mutL, DNA mismatch repair protein MutL, Pseudomonas putida [Q88DD1]

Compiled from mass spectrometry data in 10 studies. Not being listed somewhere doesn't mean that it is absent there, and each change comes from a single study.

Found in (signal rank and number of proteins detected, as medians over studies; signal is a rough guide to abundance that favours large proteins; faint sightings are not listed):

  cultured cells  rank 1300 of 2200 (8 studies, middle half 1300 to 1500)

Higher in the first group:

  engineered Pseudomonas putida KT2440 strain grown in M9 minimal medium; L-malate added to D-alanine vs D-alanine alone: 1.6x (n=3)
  genome-reduced Pseudomonas putida KT2440 SEM1.4 cells grown on acetate minimal medium; acetate-evolved clone vs parental strain, both grown in 100 mM acetate: 2.6x (n=4)

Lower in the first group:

  Pseudomonas putida KT2440 engineered strain 2595; 24 h vs 8 h in deepwell plates: 4.3x (n=3)
  Pseudomonas putida KT2440 engineered strain 2595; 48 h vs 8 h in tubes: 3.9x (n=3)
  Pseudomonas putida KT2440 isoprenol-producing CRISPRi strains; CRISPRi of PP_0813, PP_0814 vs control strain: 2.6x (n=3)
  Pseudomonas putida KT2440 CRISPRi strains engineered for isoprenol production; CRISPRi PP_0368+PP_0751+PP_0812 vs control strain: 2.2x (n=3)
  Pseudomonas putida KT2440 CRISPRi strains engineered for isoprenol production; CRISPRi PP_0368+PP_0751+PP_0813 vs control strain: 3x (n=3)
  Pseudomonas putida KT2440 CRISPRi strains engineered for isoprenol production; CRISPRi PP_0751+PP_4191 vs control strain: 1.7x (n=3)
  Pseudomonas putida KT2440 CRISPRi strains engineered for isoprenol production; CRISPRi PP_0812+PP_0813+PP_0814 vs control strain: 1.7x (n=3)
  Pseudomonas putida KT2440 CRISPRi strains engineered for isoprenol production; CRISPRi PP_0812+PP_0813 vs control strain: 2x (n=3)